**Vitis vinifera VIT_11s0016g04290, 3-hydroxyisobutyryl-CoA hydrolase [F6HH42]**

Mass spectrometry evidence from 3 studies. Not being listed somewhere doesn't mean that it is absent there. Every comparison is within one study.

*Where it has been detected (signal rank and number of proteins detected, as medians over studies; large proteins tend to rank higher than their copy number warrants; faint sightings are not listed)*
- leaf — #510 of 2900 (1 study)
- leaf (Vitis vinifera with Grapevine red blotch virus) — #610 of 3000 (1 study)
- berry skin (Vitis vinifera with Vitis labrusca) — #360 of 820 (1 study)
- berry skin — #400 of 1000 (1 study)
- young leaf — #660 of 2400 (1 study)
- leaf petiole (Vitis vinifera with Grapevine red blotch virus) — #870 of 4000 (1 study)
- young leaf (Vitis vinifera with Grapevine red blotch virus) — #670 of 2400 (1 study)
- berry skin (Vitis vinifera with Vitis berlandieri with Vitis riparia) — #460 of 1000 (1 study)
- leaf petiole — #920 of 3900 (1 study)

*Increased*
- veraison vs pre-veraison, in berry mesocarp of Niagara Rosada grapevine: 3.2-fold (n=3)
- post-veraison vs pre-veraison, in berry mesocarp of Niagara Rosada grapevine: 3.7-fold (n=3)